# RCN3, Reticulocalbin 3 in Sus scrofa

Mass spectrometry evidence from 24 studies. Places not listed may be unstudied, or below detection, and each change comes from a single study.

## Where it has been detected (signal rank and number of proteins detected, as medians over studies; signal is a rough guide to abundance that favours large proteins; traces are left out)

endometrium; rank 180 of 5100 (1 study)
articular cartilage; rank 92 of 520 (1 study)
airway leukocytes; rank 250 of 2400 (1 study)
breast; rank 340 of 2200 (1 study)
longissimus dorsi muscle; rank 860 of 5100 (1 study)
blood plasma; rank 430 of 1000 (1 study)
skeletal muscle; rank 400 of 780 (1 study)
left atrium; rank 1300 of 5200 (1 study)
right atrium; rank 1300 of 5200 (1 study)
right ventricle; rank 1400 of 5000 (1 study)
small intestine submucosa; rank 710 of 1300 (1 study)
anterior pituitary cells; rank 1600 of 6400 (1 study)
lung; rank 1400 of 4600 (1 study)
left ventricle; rank 1700 of 5000 (1 study)
fermented sausage (Sus scrofa with Lactococcus lactis); rank 1000 of 1900 (1 study)
lung lower lobe; rank 1400 of 3200 (1 study)
jejunum (Sus scrofa domesticus with Porcine epidemic diarrhea virus); rank 860 of 1300 (1 study)
lung upper lobe; rank 1400 of 2900 (1 study)
granulosa cells; rank 1500 of 3700 (2 studies, 670 to 2400)
lung; rank 1700 of 4200 (2 studies, 970 to 2400)
pancreatic ductal organoids; rank 2400 of 8300 (1 study)
skeletal muscle; rank 1500 of 3000 (1 study)
liver; rank 2200 of 5600 (1 study)
artery; rank 1500 of 2100 (1 study)
pancreas; rank 3100 of 6500 (2 studies, 1600 to 4500)
heart left ventricle; rank 2300 of 3500 (1 study)

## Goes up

skeletal muscle (tibialis cranialis) of 3.5-month-old pigs | Duchenne muscular dystrophy model (DMD exon 52 deletion) vs wild type | 2.9-fold (n=3)

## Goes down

backfat of Ningxiang barrow pigs | 240 days vs 60 days of age | 2.4-fold (n=3)
backfat of Ningxiang barrow pigs | 360 days vs 60 days of age | 2.1-fold (n=3)
longissimus dorsi muscle of large-body Lijiang pigs | 6 months vs 0 months old, large-body Lijiang pigs | 4.4-fold (n=3)
longissimus dorsi muscle of small-body Lijiang pigs | 6 months vs 0 months old, small-body Lijiang pigs | 5.7-fold (n=3)